# Evi2b (Protein EVI2B), Mus musculus

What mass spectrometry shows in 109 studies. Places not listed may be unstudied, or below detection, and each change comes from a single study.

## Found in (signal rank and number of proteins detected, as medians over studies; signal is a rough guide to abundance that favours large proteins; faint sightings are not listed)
- mast cells: rank 220 of 6600 (1 study)
- femur: rank 600 of 6200 (1 study)
- pelvis: rank 730 of 6100 (1 study)
- forearm bone: rank 820 of 6400 (1 study)
- bone marrow neutrophils: rank 660 of 4000 (3 studies, 540 to 1400)
- Hoxb8-derived neutrophils: rank 750 of 3900 (1 study)
- peritoneal macrophages: rank 1100 of 6800 (1 study)
- liver-recruited macrophages: rank 940 of 4600 (1 study)
- synovial fluid: rank 640 of 2000 (1 study)
- Hoxb8-derived macrophages: rank 1100 of 5100 (2 studies, 560 to 1600)
- splenic red pulp macrophages: rank 1400 of 6400 (1 study)
- bone marrow-derived dendritic cells: rank 1000 of 3200 (1 study)
- calvaria: rank 1300 of 4600 (1 study)
- J774A.1 cells: rank 1600 of 5900 (1 study)
- lineage-negative bone marrow cells: rank 1300 of 4000 (1 study)
- bone marrow monocytes: rank 1400 of 4100 (1 study)
- γδT17 cells: rank 1700 of 6100 (1 study)
- peritoneal exudate cells: rank 1500 of 4700 (1 study)
- marginal zone B cells: rank 1600 of 4900 (1 study)
- splenic marginal zone B cells: rank 1600 of 4900 (1 study)
- AML cells: rank 1800 of 5600 (1 study)
- blood basophils: rank 1500 of 3700 (1 study)
- IMG microglial cells: rank 2200 of 7700 (2 studies, 1700 to 2800)
- bone marrow-derived macrophages: rank 2000 of 5600 (10 studies, middle half 1400 to 2200)
- monocytic MDSCs: rank 1200 of 1900 (1 study)
- gonadal white adipocytes: rank 2400 of 7600 (1 study)
- spinal cord macrophages: rank 2500 of 8400 (1 study)
- leukemia stem cells: rank 2200 of 6100 (2 studies, 1400 to 2900)
- bone marrow: rank 2200 of 6200 (3 studies, 1200 to 2600)
- kidney abscess (Mus musculus with Staphylococcus aureus): rank 1300 of 2100 (1 study)
- hematopoietic progenitor cells: rank 2500 of 6600 (1 study)
- cultured microglia: rank 2500 of 7000 (1 study)
- peritoneal mast cells: rank 2200 of 4700 (1 study)
- lung neutrophils: rank 2100 of 4000 (2 studies, 1400 to 2700)
- spleen: rank 2900 of 7500 (9 studies, middle half 2700 to 3100)
- Hoxb8 progenitor cells: rank 2500 of 4800 (1 study)
- RAW264.7 cells: rank 2600 of 5100 (4 studies, 1500 to 3200)
- bone marrow inflammatory monocytes: rank 3100 of 6700 (1 study)
- BMA3.1A7 cells: rank 2800 of 5500 (1 study)
- immortalized bone marrow-derived macrophages: rank 2800 of 5400 (2 studies)
- thymus: rank 3400 of 7800 (3 studies, 2300 to 4400)
- CD8+ T cells: rank 3300 of 6700 (8 studies, middle half 2500 to 4400)
- spleen B cells: rank 3200 of 5900 (2 studies, 2800 to 3500)
- Th2 cells: rank 3600 of 7200 (1 study)
- MutuDC cells: rank 3400 of 6400 (1 study)
- preosteoclasts: rank 3200 of 5600 (1 study)
- blood progenitor cells: rank 3900 of 8300 (1 study)
- cytotoxic T cells: rank 3500 of 6600 (5 studies, 3000 to 4400)
- B cells: rank 3700 of 6800 (2 studies, 2800 to 4600)
- BV-2 cells: rank 3600 of 6200 (3 studies, 2300 to 4000)
- microglia: rank 3700 of 5800 (3 studies, 1800 to 3900)
- blood myeloid cells: rank 3900 of 6000 (1 study)
- CD4+ T cells: rank 4000 of 6100 (5 studies, 3000 to 4300)
- lung: rank 4800 of 7000 (3 studies, 4400 to 5400)
- T cells: rank 5000 of 7400 (1 study)
- liver: rank 5500 of 8600 (3 studies, 2800 to 5600)
- colon: rank 5800 of 8700 (2 studies, 4600 to 6900)

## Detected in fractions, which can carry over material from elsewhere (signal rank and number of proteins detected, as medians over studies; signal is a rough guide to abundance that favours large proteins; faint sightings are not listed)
- splenic dendritic cells, plasma membrane: rank 57 of 1400 (1 study)
- M1 myeloid leukemia cells, cell surface: rank 59 of 800 (1 study)
- induced regulatory T cells, cell surface: rank 280 of 2400 (1 study)
- T-cell blasts, T-cell immunological synaptosomes: rank 650 of 3300 (1 study)
- T-cell blasts, exosomes: rank 930 of 3500 (1 study)
- bone marrow, membranes: rank 1500 of 8500 (1 study)

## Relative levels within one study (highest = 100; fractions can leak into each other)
- cultured microglia 100, BV-2 cells 36, microglia 2
- spleen 100, bone marrow 92, lung 37

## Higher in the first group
- primary B cells from mouse lymph nodes, activated in culture; rapamycin vs no rapamycin, both with anti-IgM + anti-CD40 + IL-4: 2x (n=3)
- primary B cells from mouse lymph nodes; MYCi361 vs untreated, both activated: 1.5x (n=3)
- medium conditioned for 24 h by gonadal white adipose tissue adipocytes from high-fat-diet-fed mice; medium from Atg7 knockout adipocytes vs medium from wild type adipocytes, both on high-fat diet: 1.8x (n=4)
- neutrophils differentiated from mouse Hoxb8 cells for 4 days vs mouse Hoxb8 cell-derived progenitors, before differentiation; day 4 neutrophils vs day 0 progenitors, control cells: 4.9x (n=3)
- immortalized mouse macrophages with CRISPR MARCKS knockout; LPS (24 h) vs untreated, in MARCKS knockout cells: quantified only in KO LPS 24 h (n=3)
- liver of mice; CDAHFD vs regular chow: 2.1x (n=6)
- liver of male C57BL/6 mice; CCl4 vs olive oil control: 1.4x (n=3)
- lung tissue of mice; bleomycin-induced fibrosis at day 28 vs healthy day 0: 2x (n=4)
- cultured primary mouse mast cells; IL-4 vs untreated: 2.1x (n=4)
- cultured primary mouse mast cells; IgE and IL-4 vs untreated: 2.4x (n=4)
- phagosomes isolated from RAW264.7 mouse macrophages; IFN-γ activation vs resting: 4.2x (n=3)
- microvesicles isolated from culture medium of mouse RAW 264.7 macrophages; Mycobacterium abscessus infection vs uninfected: 1.5x (n=3)
- right ventricle of mice; Pkp2 conditional knockout vs control: 1.3x (n=5)
- back skin of adult mice; imiquimod with vehicle gel vs vehicle gel only: 3x (n=6)
- spleen of C57BL/6J mice; 4 weeks vs 1 week of age: 2.3x (n=10)

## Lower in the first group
- primary B cells from mouse lymph nodes, activated in culture; LPS + IL-4 stimulation vs naive: 1.6x (n=3)
- primary B cells from mouse lymph nodes; activated vs naive: 1.7x (n=3)
- splenic CD23+ B cells from mice, purified and stimulated in vitro; TLR9 ligand added vs none, in Rock1 knockout B cells stimulated with anti-IgM and anti-CD40: 1.3x (n=4)
- B cells purified from lymph nodes of adult C57BL/6 mice; anti-CD40 + IL-4 (40 h) vs naive: 2.4x (n=3)
- B cells purified from lymph nodes of adult C57BL/6 mice; anti-IgM (40 h) vs naive: 1.8x (n=3)
- B cells purified from lymph nodes of adult C57BL/6 mice; anti-IgM + anti-CD40 (40 h) vs naive: 2.6x (n=3)
- B cells purified from lymph nodes of adult C57BL/6 mice; anti-IgM + anti-CD40 + IL-4 (40 h) vs naive: 3.4x (n=3)
- B cells purified from lymph nodes of adult C57BL/6 mice; anti-IgM + IL-4 (40 h) vs naive: 3.6x (n=3)
- primary CD4+ T cells from mice transduced with an empty vector; CD3/CD28 activation for 24 h vs non-stimulated, empty vector: 1.7x (n=4)
- primary CD4+ T cells from mice transduced with an empty vector; CD3/CD28 activation for 48 h vs non-stimulated, empty vector: 2.1x (n=4)
- immortalized bone-marrow-derived macrophages from mice; transfected Kdo2-lipid A (1 ng/mL, 24 h) vs untreated: 5.4x (n=3)
- immortalized bone-marrow-derived macrophages from mice; Pam3CSK4 priming then transfected lipid IVa vs untreated: 4.3x (n=3)
- liver of male C57BL/6 mice; NPLC0393 vs no NPLC0393, both with CCl4: 1.5x (n=3)
- primary hepatocytes isolated from liver of adult male C57BL/6NTac mice and 2D-cultured vs liver of adult male C57BL/6NTac mice; 24 h 2D culture of primary hepatocytes vs whole liver: quantified only in Liver (n=8)
- RAW264.7-Dox-Cas9 mouse macrophage cells with Cas9 induced by doxycycline; Psmb7 knockout vs ROSA control knockout, untreated: 2x (n=3)
- RAW264.7-Dox-Cas9 mouse macrophage cells with Cas9 induced by doxycycline; Psmb7 knockout vs ROSA control knockout, both stimulated with LPS: 2.1x (n=3)
- back skin of adult mice; cligosiban vs vehicle gel, both with imiquimod: 1.5x (n=6)
- in vitro polarised CD4+ T cells from spleen and lymph nodes of mice; HDAC1 knockout vs wild type, under classical Th2 polarisation: 1.7x (n=4)

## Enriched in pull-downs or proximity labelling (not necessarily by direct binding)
- streptavidin pull-downs of biotin-tagged proteins from OT-1 CD8+ T cells on DNA tension probe surfaces presenting pMHC N4; lock-HRP conjugate vs unlinked lock and HRP mixture, on pMHC N4 probes: 2.5x (n=3)

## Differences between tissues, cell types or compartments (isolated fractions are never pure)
- Mus musculus bone marrow monocytes; CD11b-high vs CD11b-low precursors, both from control mice: 1.9x higher (n=4)
- Mus musculus; pDC vs cDC1: 4.7x lower (n=4)
- Mus musculus; pDC vs cDC2: 2.1x lower (n=4)
- Mus musculus T-cell blasts; TIS vs parental cell lysate: 47x higher (n=3)
- Mus musculus T-cell blasts; exosomes vs parental cell lysate: 27x higher (n=3)

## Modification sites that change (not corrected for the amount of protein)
- S269 and/or S272 phosphorylation (Q8VD58): mouse Ba/F3 pro-B cells expressing JAK2; JAK2 V617F vs wild-type JAK2, both untreated: 3.5x lower (n=4)
- S269 and/or S272 phosphorylation (Q8VD58): mouse Ba/F3 pro-B cells expressing JAK2; EPO vs untreated, wild-type JAK2: 2.5x higher (n=4)
- S269 and/or S272 phosphorylation (Q8VD58): mouse Ba/F3 pro-B cells expressing JAK2; ruxolitinib and EPO vs EPO alone, wild-type JAK2: 2.8x lower (n=4)
- S295 phosphorylation (Q8VD58): mouse Ba/F3 pro-B cells expressing JAK2; ruxolitinib and EPO vs EPO alone, wild-type JAK2: 1.7x lower (n=4)
- S303 phosphorylation (Q8VD58): mouse Ba/F3 pro-B cells expressing JAK2 V617F; Ybx1 shRNA knockdown vs non-targeting shRNA: quantified only in Ybx1 knockdown (n=4)